**Mus musculus Polr1b, DNA-directed RNA polymerase I subunit RPA2 [P70700]**

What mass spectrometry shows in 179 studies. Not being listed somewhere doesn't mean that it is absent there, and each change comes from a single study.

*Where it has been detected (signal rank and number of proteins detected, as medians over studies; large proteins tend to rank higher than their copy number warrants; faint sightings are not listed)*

- activated CD4+ T cells	#460 of 4600 (2 studies, 440 to 480)
- N9 microglia	#1200 of 6300 (1 study)
- LLC cells	#1100 of 5500 (1 study)
- MH22a cells	#1200 of 6300 (1 study)
- Paneth cells (Mus musculus with Salmonella enterica)	#1100 of 4600 (1 study)
- B16-F10 cells	#1500 of 7400 (1 study)
- Paneth cells	#1200 of 4600 (1 study)
- immortalized macrophages	#1400 of 4900 (1 study)
- BV-2 cells	#1600 of 6200 (3 studies, 780 to 3600)
- gastruloids	#1400 of 5000 (1 study)
- activated B cells	#1800 of 7800 (2 studies, 1500 to 2200)
- NSC-34 cells	#1700 of 6300 (1 study)
- ML-1 cells	#1900 of 7000 (1 study)
- immortalized bone marrow-derived macrophages	#1600 of 5100 (3 studies, 1600 to 2800)
- embryonic stem cells	#1600 of 5000 (25 studies, middle half 1300 to 2000)
- T-cell blasts	#1600 of 4100 (1 study)
- CD8+ T cells	#2000 of 6800 (10 studies, middle half 1600 to 2900)
- spermatogonia	#1900 of 5900 (2 studies, 1400 to 2400)
- blood progenitor cells	#2300 of 8300 (1 study)
- cytotoxic T cells	#2000 of 6600 (5 studies, 1800 to 2800)
- neuroblastoma tumor	#2300 of 8200 (2 studies, 2200 to 2400)
- embryo	#1900 of 5400 (2 studies, 1800 to 2100)
- somites	#2300 of 7500 (1 study)
- anterior presomitic mesoderm	#2300 of 7500 (1 study)
- retinal progenitor cells	#1800 of 4700 (1 study)
- head	#2100 of 5800 (1 study)
- E0771 cells	#2100 of 6000 (1 study)
- muscle satellite cells	#1400 of 2700 (1 study)
- posterior presomitic mesoderm	#2400 of 7400 (1 study)
- Ba/F3 cells	#2100 of 5300 (2 studies, 2000 to 2100)
- lymph node T cells	#2400 of 7000 (1 study)
- CGR8 cells	#2200 of 6000 (1 study)
- NIH-3T3 cells	#2200 of 6200 (4 studies, 2000 to 3900)
- blastocyst	#2100 of 5100 (2 studies, 1900 to 2400)
- spermatocytes	#2500 of 7000 (1 study)
- Neuro-2a cells	#2600 of 7200 (2 studies, 2300 to 2800)
- Th2 cells	#2600 of 7200 (2 studies, 2500 to 2700)
- J774A.1 cells	#2400 of 5900 (1 study)
- BMA3.1A7 cells	#2300 of 5500 (1 study)
- Hoxb8 progenitor cells	#2200 of 4800 (1 study)
- Hepa 1-6 cells	#2500 of 6100 (2 studies, 1500 to 3600)
- kidney medullary cells	#2100 of 4200 (1 study)
- pluripotent stem cells	#2700 of 7000 (1 study)
- IMG microglial cells	#2900 of 7700 (2 studies, 2500 to 3400)
- T cells	#2800 of 6800 (2 studies, 2500 to 3000)
- naive CD4+ T cells	#2300 of 4200 (2 studies, 2100 to 2500)
- pancreatic cancer organoids	#2500 of 5100 (1 study)
- B cells	#2900 of 6800 (2 studies, 1900 to 4000)
- preCFU-E bone marrow progenitors	#2400 of 4400 (1 study)
- embryonic fibroblasts	#2900 of 6600 (14 studies, middle half 1900 to 3400)
- muscle stem cells	#3000 of 6900 (1 study)
- MutuDC cells	#2900 of 6400 (1 study)
- Pfa1 embryonic fibroblasts	#1900 of 2800 (1 study)
- fibroblasts	#3300 of 7900 (1 study)
- hepatocytes	#3200 of 7100 (2 studies, 3100 to 3200)
- mIMCD-3 cells	#2700 of 5100 (2 studies, 2300 to 3100)
- CD4+ T cells	#3300 of 7100 (5 studies, 1800 to 3500)
- LM3 cells	#2900 of 5800 (1 study)
- MEF cells	#2800 of 5100 (1 study)
- naive CD8+ T cells	#2700 of 4700 (2 studies, 2600 to 2800)
- CLU177 cells	#2500 of 4100 (1 study)
- lung adenocarcinoma cells	#2900 of 5500 (1 study)
- tenocytes	#3100 of 6200 (1 study)
- B16 cells	#3000 of 5600 (1 study)
- Th17 cells	#3100 of 6000 (1 study)
- C2C12 cells	#3200 of 6100 (2 studies, 2900 to 3400)
- primary myoblasts	#3000 of 5000 (2 studies, 2800 to 3200)
- colon epithelial cells	#3400 of 6200 (2 studies, 2900 to 3800)
- hepatoma cells	#4000 of 8600 (1 study)
- neural stem cells	#3400 of 6000 (2 studies, 2000 to 4700)
- microglia	#3600 of 7000 (3 studies, 1200 to 4500)
- MIN6 cells	#4000 of 8300 (1 study)
- preMegE bone marrow progenitors	#2900 of 4200 (1 study)
- thymus	#4000 of 8000 (1 study)
- colon epithelium (Mus musculus with Citrobacter rodentium)	#3600 of 6300 (1 study)
- RAW264.7 cells	#3300 of 5300 (3 studies, 2700 to 3400)
- mini-oocytes	#3600 of 6000 (1 study)
- bone marrow inflammatory monocytes	#3800 of 6700 (1 study)
- spinal cord macrophages	#4300 of 8400 (1 study)
- cortical astrocytes	#3800 of 6500 (1 study)
- hematopoietic progenitor cells	#3800 of 6600 (1 study)
- bone marrow-derived macrophages	#4000 of 7100 (4 studies, 3500 to 5100)
- small cell lung cancer cells	#3700 of 5700 (1 study)
- testis	#4600 of 8900 (2 studies, 4300 to 5000)
- embryo head	#4200 of 7400 (1 study)
- glomeruli	#4900 of 9700 (1 study)
- AML cells	#3800 of 5600 (1 study)
- cardiac outflow tract	#4000 of 6200 (1 study)
- kidney	#4300 of 6800 (1 study)
- liver	#4700 of 7500 (4 studies, 440 to 7100)
- round spermatids	#4600 of 7000 (1 study)
- ovary	#5000 of 7900 (1 study)
- pancreatic cancer cells	#4800 of 7100 (1 study)
- spleen	#5300 of 8300 (3 studies, 5000 to 5800)

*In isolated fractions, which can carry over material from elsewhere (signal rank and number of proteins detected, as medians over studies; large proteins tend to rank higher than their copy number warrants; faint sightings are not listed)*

- embryonic fibroblasts, chromatin gradient fraction 2	#440 of 1900 (1 study)
- embryonic stem cells, nuclear extract	#630 of 3200 (2 studies, 580 to 680)
- pluripotent stem cells, chromatin	#840 of 5600 (1 study)
- embryonic stem cells, chromatin	#710 of 3900 (4 studies, 530 to 1000)
- brain endothelial cells, extracellular vesicles	#1000 of 4900 (1 study)
- early differentiated embryonic stem cells, chromatin	#1000 of 4200 (1 study)
- C2C12 cells, nucleus	#1200 of 5800 (1 study)
- stem cells, chromatin	#1100 of 4600 (1 study)
- epiblast stem cells, chromatin	#1100 of 4000 (1 study)
- embryonic stem cells, nucleus	#1400 of 5400 (2 studies, 860 to 1900)

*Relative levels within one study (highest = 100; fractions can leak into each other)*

- blastocyst 100, morula 56, 8-cell embryo 52, late 2-cell embryo 18, down to late 1-cell embryo 11
- BV-2 cells 100, microglia 44, cultured microglia 6
- fractions of neural stem cells: nucleus 100, whole 36, cytosol 35

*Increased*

- mouse oocytes and preimplantation embryos | 8-cell embryo vs 4-cell embryo | 3x (n=3)
- primary B cells from mouse lymph nodes, activated in culture | LPS + IL-4 stimulation vs naive | 9.7x (n=3)
- primary B cells from mouse lymph nodes | activated vs naive | 4.3x (n=3)
- CD19+ B cells sorted from lymph nodes of adult C57BL/6 mice | LPS and IL-4 (24 h) vs naive | 4.1x (n=3)
- B cells purified from lymph nodes of adult C57BL/6 mice | anti-CD40 (40 h) vs naive | 2.4x (n=3)
- B cells purified from lymph nodes of adult C57BL/6 mice | anti-CD40 + IL-4 (40 h) vs naive | 3.9x (n=3)
- B cells purified from lymph nodes of adult C57BL/6 mice | anti-IgM (40 h) vs naive | 3.4x (n=3)
- B cells purified from lymph nodes of adult C57BL/6 mice | anti-IgM + anti-CD40 (40 h) vs naive | 4.7x (n=3); this study has 2 more such comparisons
- blastocysts from C57BL/6J female x PWK/PhJ male mice, cultured in vitro from 8-cell embryos vs full-grown oocytes of C57BL/6J female mice | blastocyst vs full-grown oocyte | quantified only in Blastocyst (n=2)
- brain of C57BL/6J mice | 4 weeks vs 1 week of age | 14x (n=9)
- cultured Kras-driven mouse cancer cells (PMXS vector control line) | interferon gamma vs untreated | 1.9x (n=3)
- primary CD4+ T cells from mice transduced with an empty vector | CD3/CD28 activation for 24 h vs non-stimulated, empty vector | 2.2x (n=4)
- primary CD4+ T cells from mice transduced with an empty vector | CD3/CD28 activation for 48 h vs non-stimulated, empty vector | 2.4x (n=4)
- CD8+ T cells from wild-type mice | CD3/CD28 stimulation for 48 h vs not stimulated, Foxk1 knockout | 2.6x (n=4)
- EpCAM+ colonic epithelial cells sorted from distal colon of C57BL/6 mice | wild-type C. rodentium-attached cells (6 dpi) vs uninfected | 1.6x (n=3)
- EpCAM+ colonic epithelial cells sorted from distal colon of C57BL/6 mice | CRM12 C. rodentium-attached cells (6 dpi) vs uninfected | 1.7x (n=3)
- mouse embryonic fibroblasts and early iPSC colonies during reprogramming with Yamanaka factors | CYLD-deficient vs wild-type, day 4 of reprogramming | 1.9x (n=3)
- mouse embryonic fibroblasts and early iPSC colonies during reprogramming with Yamanaka factors | day 3 vs day 0 of reprogramming, wild-type | 1.8x (n=3)
- mouse embryonic fibroblasts and early iPSC colonies during reprogramming with Yamanaka factors | day 3 vs day 0 of reprogramming, CYLD-deficient | 1.8x (n=3)
- intestinal epithelial cells isolated from the colon of mice | wild-type Citrobacter rodentium infection vs uninfected | 2x (n=2)
- kidney of C57BL/6J mice | 4 weeks vs 1 week of age | 1.9x (n=10)
- liver of mice | liver-specific Lonp1 knockout vs wild type | 2x (n=3)
- mouse MBEC4 brain microvascular endothelial cells | low arginine vs normal arginine medium, both with DMSO | 1.5x (n=3)
- mouse MBEC4 brain microvascular endothelial cells | low arginine vs normal arginine medium, both with GCN2iB | 1.6x (n=3)

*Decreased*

- splenic follicular B cells from mice, sorted and activated in culture with anti-IgM and IL-4 for 24 h | Myc knockout vs control | 2.2x (n=3)
- primary B cells from mouse lymph nodes, activated in culture | rapamycin vs no rapamycin, both with anti-IgM + anti-CD40 + IL-4 | 1.6x (n=3)
- subcellular fractions of mouse Ba/F3 cells expressing FLT3-ITD in the juxtamembrane domain | midostaurin (100 nM, 24 h) vs untreated | 1.6x (n=3)
- EpCAM+ colonic epithelial cells sorted from distal colon of C57BL/6 mice | C. rodentium-attached vs non-attached cells, wild-type infection at 6 dpi | 1.6x (n=3)
- neutrophils differentiated from mouse Hoxb8 cells for 4 days vs mouse Hoxb8 cell-derived progenitors, before differentiation | day 4 neutrophils vs day 0 progenitors, control cells | quantified only in d0 control (n=3)
- mini-gut organoids grown from mouse Lgr5+ intestinal stem cells in Matrigel | differentiated enterocyte-like state (Wnt inhibition with IWP-2) vs crypt-like state (Wnt stimulation with CHIR99021) | 3.4x (n=3)
- mini-gut organoids grown in Matrigel from mouse Lgr5+ intestinal stem cells | differentiated (Wnt inhibition, IWP-2) vs crypt-like (Wnt stimulation, CHIR99021) | 3.5x (n=3)
- mouse MH22a hepatoma cells | tirapazamine-resistant subline (kept in 5 µM tirapazamine) vs parental line | 1.4x (n=3)
- primary myoblasts isolated from mouse gastrocnemius muscle and expanded in culture | ERK inhibitor (24 h) vs DMSO | 3.3x (n=3)
- sorted male germ cells from mouse testis | early diplotene vs late pachytene spermatocytes | 1.6x (n=3)

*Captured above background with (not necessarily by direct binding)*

- streptavidin pull-downs of biotin-tetrazine clicked proteins from mouse DC2.4 dendritic cells | 10 µM sterculic acid vs vehicle, no LPS | 2.4x (n=3)
- streptavidin pull-downs of biotin-tetrazine clicked proteins from mouse DC2.4 dendritic cells | 10 µM sterculic acid vs vehicle, both after 100 ng/mL LPS for 24 h | 2.3x (n=3)
- streptavidin pull-downs with biotinylated RNA oligonucleotides from lysate of mouse NSC-34 cells | Biotin-pd7SK pull-down vs scrambled Biotin-scr control | 6.3x (n=3)

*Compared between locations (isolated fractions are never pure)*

- fractions of E14 mouse embryonic stem cells | nuclear extract vs cytosolic fraction | 3.5x higher (n=2)
- mouse neural stem cells | nucleus vs whole cell input | 2.8x higher (n=4)
- mouse neural stem cells | nucleus vs cytosol | 2.7x higher (n=4)
- Mus musculus | preCFU-E vs preMegE, both wild type | 1.6x higher (n=3)